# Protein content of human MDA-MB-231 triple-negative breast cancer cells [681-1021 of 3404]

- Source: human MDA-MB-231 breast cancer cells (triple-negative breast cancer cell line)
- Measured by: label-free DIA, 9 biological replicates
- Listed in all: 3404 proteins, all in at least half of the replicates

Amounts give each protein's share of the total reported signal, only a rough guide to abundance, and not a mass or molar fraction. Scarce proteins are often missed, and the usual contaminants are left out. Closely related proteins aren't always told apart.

- SEC61A1 [P61619] [0.024%]
- TUFM [P49411] [0.024%]
- IPO5 [O00410] [0.024%]
- NT5E [P21589] [0.024%]
- TBCB [Q99426] [0.024%]
- EWSR1 [Q01844] [0.024%]
- PPID [Q08752] [0.024%]
- FTH1 [P02794] [0.023%]
- CKAP5 [Q14008] [0.023%]
- IRF3 [Q14653] [0.023%]
- SRSF7 [Q16629] [0.023%]
- SEMA7A [O75326] [0.023%]
- GFPT1 [Q06210] [0.023%]
- NAA15 [Q9BXJ9] [0.023%]
- STRAP [Q9Y3F4] [0.023%]
- AP1M1 [Q9BXS5] [0.023%]
- MEAK7 [Q6P9B6] [0.023%]
- RALY [Q9UKM9] [0.023%]
- SNRPF [P62306] [0.023%]
- UBL5 [Q9BZL1] [0.023%]
- IMMT [Q16891] [0.023%]
- PFDN5 [Q99471] [0.023%]
- SYNCRIP [O60506] [0.023%]
- SH3KBP1 [Q96B97] [0.023%]
- SF3B2 [Q13435] [0.023%]
- ARF5 [P84085] [0.022%]
- ECHS1 [P30084] [0.022%]
- ESYT2 [A0FGR8] [0.022%]
- NNT [Q13423] [0.022%]
- PSMD3 [O43242] [0.022%]
- DBI [P07108] [0.022%]
- CSNK2A1 [P68400] [0.022%]
- AP2M1 [Q96CW1] [0.022%]
- TMEM109 [Q9BVC6] [0.022%]
- TOP1 [P11387] [0.022%]
- AIMP1 [Q12904] [0.022%]
- APMAP [Q9HDC9] [0.022%]
- TTC1 [Q99614] [0.022%]
- EIF3B [P55884] [0.022%]
- PICALM [Q13492] [0.022%]
- SBDS [Q9Y3A5] [0.022%]
- SNRNP70 [P08621] [0.022%]
- PSMA2 [P25787] [0.022%]
- FKBP4 [Q02790] [0.022%]
- RPS23 [P62266] [0.022%]
- RTN3 [O95197] [0.022%]
- ACTR1A [P61163] [0.022%]
- PSMD12 [O00232] [0.022%]
- SIPA1 [Q96FS4] [0.022%]
- NPC2 [P61916] [0.022%]
- NUDT2 [P50583] [0.022%]
- DPM3 [Q9P2X0] [0.022%]
- ANXA11 [P50995] [0.022%]
- RFC2 [P35250] [0.022%]
- FAM3C [Q92520] [0.022%]
- RPN1 [P04843] [0.021%]
- SEC23B [Q15437] [0.021%]
- PSPC1 [Q8WXF1] [0.021%]
- CSRP1 [P21291] [0.021%]
- SDHA [P31040] [0.021%]
- TICAM2 [Q86XR7] [0.021%]
- GLUD1 [P00367] [0.021%]
- EIF5 [P55010] [0.021%]
- EIF3M [Q7L2H7] [0.021%]
- KIF5B [P33176] [0.021%]
- ARPC1B [O15143] [0.021%]
- SSRP1 [Q08945] [0.021%]
- FXR1 [P51114] [0.021%]
- NASP [P49321] [0.021%]
- YARS1 [P54577] [0.021%]
- SNRPA [P09012] [0.021%]
- SLC25A1 [P53007] [0.021%]
- ILF2 [Q12905] [0.021%]
- BDH1 [Q02338] [0.021%]
- ALDH18A1 [P54886] [0.021%]
- G3BP2 [Q9UN86] [0.021%]
- SLC37A2 [Q8TED4] [0.021%]
- FTL [P02792] [0.021%]
- PSMD11 [O00231] [0.021%]
- UBE2M [P61081] [0.021%]
- SSR4 [P51571] [0.021%]
- SNX5 [Q9Y5X3] [0.021%]
- NARS1 [O43776] [0.021%]
- GLOD4 [Q9HC38] [0.021%]
- DUT [P33316] [0.021%]
- CPOX [P36551] [0.021%]
- EIF3K [Q9UBQ5] [0.021%]
- ACO2 [Q99798] [0.021%]
- SLC25A6 [P12236] [0.021%]
- EPRS1 [P07814] [0.021%]
- NAP1L4 [Q99733] [0.021%]
- SH3GL1 [Q99961] [0.021%]
- ERH [P84090] [0.021%]
- FEN1 [P39748] [0.021%]
- HPCAL1 [P37235] [0.021%]
- TRIM25 [Q14258] [0.021%]
- DHX15 [O43143] [0.02%]
- PSME2 [Q9UL46] [0.02%]
- FKBP2 [P26885] [0.02%]
- PEA15 [Q15121] [0.02%]
- FUBP1 [Q96AE4] [0.02%]
- ATL3 [Q6DD88] [0.02%]
- RDX [P35241] [0.02%]
- DTYMK [P23919] [0.02%]
- TMED10 [P49755] [0.02%]
- TRIM28 [Q13263] [0.02%]
- HSD17B11 [Q8NBQ5] [0.02%]
- DSG2 [Q14126] [0.02%]
- AK1 [P00568] [0.02%]
- COX5A [P20674] [0.02%]
- STT3A [P46977] [0.02%]
- NUDT5 [Q9UKK9] [0.02%]
- HMGB3 [O15347] [0.02%]
- CYB5R3 [P00387] [0.02%]
- CTNNA1 [P35221] [0.02%]
- EIF3E [P60228] [0.02%]
- S100A16 [Q96FQ6] [0.02%]
- NSF [P46459] [0.02%]
- PCBD1 [P61457] [0.02%]
- ATP2A2 [P16615] [0.02%]
- F3 [P13726] [0.02%]
- OAT [P04181] [0.02%]
- FNDC3B [Q53EP0] [0.02%]
- RPN2 [P04844] [0.02%]
- ANXA7 [P20073] [0.019%]
- PSMD1 [Q99460] [0.019%]
- CCDC124 [Q96CT7] [0.019%]
- TCOF1 [Q13428] [0.019%]
- HPRT1 [P00492] [0.019%]
- ELOB [Q15370] [0.019%]
- CTSA [P10619] [0.019%]
- DCTN4 [Q9UJW0] [0.019%]
- EPHA2 [P29317] [0.019%]
- PTMS [P20962] [0.019%]
- DHCR7 [Q9UBM7] [0.019%]
- PSMD14 [O00487] [0.019%]
- EIF3I [Q13347] [0.019%]
- VAPB [O95292] [0.019%]
- ABCF2 [Q9UG63] [0.019%]
- POLR2E [P19388] [0.019%]
- ISG15 [P05161] [0.019%]
- BLVRB [P30043] [0.019%]
- ACAT2 [Q9BWD1] [0.019%]
- NPEPPS [P55786] [0.019%]
- ME1 [P48163] [0.019%]
- SEPTIN7 [Q16181] [0.019%]
- EIF3C [Q99613] [0.019%]
- CLTB [P09497] [0.019%]
- TRA2B [P62995] [0.019%]
- CYFIP1 [Q7L576] [0.019%]
- HINT2 [Q9BX68] [0.019%]
- EDF1 [O60869] [0.019%]
- PARP1 [P09874] [0.019%]
- COPB1 [P53618] [0.019%]
- LSM6 [P62312] [0.019%]
- PXN [P49023] [0.019%]
- SUMF2 [Q8NBJ7] [0.019%]
- PPME1 [Q9Y570] [0.019%]
- AKR1C3 [P42330] [0.019%]
- SEPTIN2 [Q15019] [0.019%]
- DPM1 [O60762] [0.019%]
- AP2B1 [P63010] [0.019%]
- DPP3 [Q9NY33] [0.019%]
- IARS1 [P41252] [0.019%]
- PSMB3 [P49720] [0.018%]
- APEH [P13798] [0.018%]
- SCRN1 [Q12765] [0.018%]
- MMP14 [P50281] [0.018%]
- EGFR [P00533] [0.018%]
- CAVIN2 [O95810] [0.018%]
- PSMD9 [O00233] [0.018%]
- GNB2 [P62879] [0.018%]
- EFHD2 [Q96C19] [0.018%]
- RHEB [Q15382] [0.018%]
- ATP5F1C [P36542] [0.018%]
- APRT [P07741] [0.018%]
- DENR [O43583] [0.018%]
- DAP [P51397] [0.018%]
- PAFAH1B1 [P43034] [0.018%]
- ANXA4 [P09525] [0.018%]
- NSFL1C [Q9UNZ2] [0.018%]
- PAK2 [Q13177] [0.018%]
- CNDP2 [Q96KP4] [0.018%]
- ERO1A [Q96HE7] [0.018%]
- TAPBP [O15533] [0.018%]
- THBS1 [P07996] [0.018%]
- HK2 [P52789] [0.018%]
- FABP5 [Q01469] [0.018%]
- SRRM1 [Q8IYB3] [0.018%]
- ATAD3A [Q9NVI7] [0.018%]
- HEATR1 [Q9H583] [0.018%]
- FKBP3 [Q00688] [0.018%]
- GART [P22102] [0.018%]
- CYCS [P99999] [0.018%]
- CMPK1 [P30085] [0.018%]
- EIF3L [Q9Y262] [0.018%]
- SAP18 [O00422] [0.018%]
- PHF5A [Q7RTV0] [0.018%]
- PRPF40A [O75400] [0.018%]
- DDB1 [Q16531] [0.018%]
- SLC1A5 [Q15758] [0.018%]
- HLA-B [P01889] [0.018%]
- KANK2 [Q63ZY3] [0.017%]
- KPNA2 [P52292] [0.017%]
- HNRNPUL2 [Q1KMD3] [0.017%]
- LARS1 [Q9P2J5] [0.017%]
- ACTL6A [O96019] [0.017%]
- TXNL1 [O43396] [0.017%]
- RUVBL1 [Q9Y265] [0.017%]
- JPT2 [Q9H910] [0.017%]
- IDH3A [P50213] [0.017%]
- DLAT [P10515] [0.017%]
- COPS2 [P61201] [0.017%]
- ENO2 [P09104] [0.017%]
- BUB3 [O43684] [0.017%]
- FH [P07954] [0.017%]
- PRNP [P04156] [0.017%]
- PDAP1 [Q13442] [0.017%]
- UBE2R2 [Q712K3] [0.017%]
- MYADM [Q96S97] [0.017%]
- ATP5ME [P56385] [0.017%]
- PFDN6 [O15212] [0.017%]
- ELOC [Q15369] [0.017%]
- CPNE3 [O75131] [0.017%]
- CNBP [P62633] [0.017%]
- DDAH1 [O94760] [0.017%]
- RRAS2 [P62070] [0.017%]
- NUP98 [P52948] [0.017%]
- GALNT7 [Q86SF2] [0.017%]
- RTCB [Q9Y3I0] [0.017%]
- LTA4H [P09960] [0.017%]
- CHMP3 [Q9Y3E7] [0.017%]
- B2M [P61769] [0.017%]
- JPT1 [Q9UK76] [0.017%]
- AHNAK2 [Q8IVF2] [0.017%]
- PPA2 [Q9H2U2] [0.017%]
- EIF2B5 [Q13144] [0.017%]
- LUC7L [Q9NQ29] [0.017%]
- DNAJA2 [O60884] [0.017%]
- PCNP [Q8WW12] [0.017%]
- SRRM2 [Q9UQ35] [0.017%]
- LBR [Q14739] [0.017%]
- STRN4 [Q9NRL3] [0.017%]
- PRPS1 [P60891] [0.017%]
- GMFB [P60983] [0.017%]
- L1CAM [P32004] [0.017%]
- NSDHL [Q15738] [0.016%]
- PGM2 [Q96G03] [0.016%]
- EIF4B [P23588] [0.016%]
- RNPS1 [Q15287] [0.016%]
- GNG12 [Q9UBI6] [0.016%]
- GSTM1 [P09488] [0.016%]
- REEP5 [Q00765] [0.016%]
- CSDE1 [O75534] [0.016%]
- QARS1 [P47897] [0.016%]
- SAFB2 [Q14151] [0.016%]
- GNPDA1 [P46926] [0.016%]
- PSMC4 [P43686] [0.016%]
- MYBBP1A [Q9BQG0] [0.016%]
- PGLS [O95336] [0.016%]
- ATIC [P31939] [0.016%]
- LPP [Q93052] [0.016%]
- PC [P11498] [0.016%]
- PSMD4 [P55036] [0.016%]
- UQCRC1 [P31930] [0.016%]
- LSM8 [O95777] [0.016%]
- PPIL1 [Q9Y3C6] [0.016%]
- BAG2 [O95816] [0.016%]
- TPR [P12270] [0.016%]
- EPHX1 [P07099] [0.016%]
- LIMA1 [Q9UHB6] [0.016%]
- ANP32E [Q9BTT0] [0.016%]
- PRPF8 [Q6P2Q9] [0.016%]
- ZMPSTE24 [O75844] [0.016%]
- STOML2 [Q9UJZ1] [0.016%]
- LSM4 [Q9Y4Z0] [0.016%]
- TIAL1 [Q01085] [0.016%]
- RUVBL2 [Q9Y230] [0.016%]
- SLC3A2 [P08195] [0.016%]
- RAB2A [P61019] [0.016%]
- MYO1B [O43795] [0.016%]
- UBL4A [P11441] [0.015%]
- SWAP70 [Q9UH65] [0.015%]
- PRPF3 [O43395] [0.015%]
- COPZ1 [P61923] [0.015%]
- SERPINB9 [P50453] [0.015%]
- AK2 [P54819] [0.015%]
- RALA [P11233] [0.015%]
- OCIAD1 [Q9NX40] [0.015%]
- PGRMC1 [O00264] [0.015%]
- SFXN1 [Q9H9B4] [0.015%]
- ACO1 [P21399] [0.015%]
- CALD1 [Q05682] [0.015%]
- OCIAD2 [Q56VL3] [0.015%]
- HSDL2 [Q6YN16] [0.015%]
- DLST [P36957] [0.015%]
- PDLIM5 [Q96HC4] [0.015%]
- GLRX3 [O76003] [0.015%]
- EIF4E [P06730] [0.015%]
- PDLIM7 [Q9NR12] [0.015%]
- CDV3 [Q9UKY7] [0.015%]
- UQCRFS1 [P47985] [0.015%]
- CAT [P04040] [0.015%]
- RBBP7 [Q16576] [0.015%]
- ARHGEF1 [Q92888] [0.015%]
- YTHDF2 [Q9Y5A9] [0.015%]
- GDI1 [P31150] [0.015%]
- KLC1 [Q07866] [0.015%]
- DNAJB11 [Q9UBS4] [0.015%]
- SPAG9 [O60271] [0.015%]
- FAM136A [Q96C01] [0.015%]
- BAX [Q07812] [0.015%]
- DNAJC9 [Q8WXX5] [0.015%]
- HADHA [P40939] [0.015%]
- ALDH16A1 [Q8IZ83] [0.015%]
- SAFB [Q15424] [0.015%]
- ZYX [Q15942] [0.015%]
- CASP3 [P42574] [0.015%]
- SNX12 [Q9UMY4] [0.015%]
- VPS26A [O75436] [0.015%]
- AACS [Q86V21] [0.015%]
- CFL2 [Q9Y281] [0.015%]
- ANLN [Q9NQW6] [0.015%]
- DDX21 [Q9NR30] [0.015%]
- TMED5 [Q9Y3A6] [0.015%]
- UBA2 [Q9UBT2] [0.015%]
- ZNF185 [O15231] [0.015%]
- NLE1 [Q9NVX2] [0.015%]
- SNU13 [P55769] [0.015%]
- RSL1D1 [O76021] [0.015%]
- PSMC6 [P62333] [0.015%]
- VAMP8 [Q9BV40] [0.015%]
- FAM50A [Q14320] [0.015%]
- SNX3 [O60493] [0.015%]
- GSPT1 [P15170] [0.014%]
- MAP2K1 [Q02750] [0.014%]
- PSMD6 [Q15008] [0.014%]
- GBE1 [Q04446] [0.014%]
- ARHGEF2 [Q92974] [0.014%]
- VPS35 [Q96QK1] [0.014%]
- PDCD5 [O14737] [0.014%]